# hum-5 – Heavy chain, Unconventional Myosin, Caenorhabditis elegans

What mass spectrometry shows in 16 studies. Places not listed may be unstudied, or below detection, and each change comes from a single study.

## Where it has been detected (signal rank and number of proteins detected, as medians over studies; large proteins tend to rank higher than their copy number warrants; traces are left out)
- intestine	rank 640 of 2100 (1 study)
- young adult	rank 1200 of 5200 (2 studies, 1100 to 1400)
- whole animal	rank 1700 of 5000 (3 studies, 1600 to 1900)
- whole organism	rank 2100 of 4500 (4 studies, 1600 to 3300)
- whole body	rank 2900 of 5100 (4 studies, 2700 to 3400)

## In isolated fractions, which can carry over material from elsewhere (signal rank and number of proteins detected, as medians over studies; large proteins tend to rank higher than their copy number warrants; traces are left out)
- whole animal, insoluble fraction	rank 780 of 3900 (1 study)

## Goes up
- day 6 vs day 0, wild type [insoluble protein aggregates from Caenorhabditis elegans]: 1.7x (n=3)

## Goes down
- day 5 vs day 1 of adulthood, wild type [whole adult C. elegans worms]: 2.7x (n=4)

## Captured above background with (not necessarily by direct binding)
- TurboID::PRG-1 pull-down vs TurboID::PIE-1 3'UTR control [TurboID proximity-labelling pull-downs from adult Caenorhabditis elegans]: 3.7x (n=3)

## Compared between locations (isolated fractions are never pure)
- gonad vs intestine, single-worm tissue [Caenorhabditis elegans]: quantified only in intestine, 1 worm (n=6)
- gonad vs intestine, tissue pooled from five worms [Caenorhabditis elegans]: quantified only in intestine, 5 worms (n=4)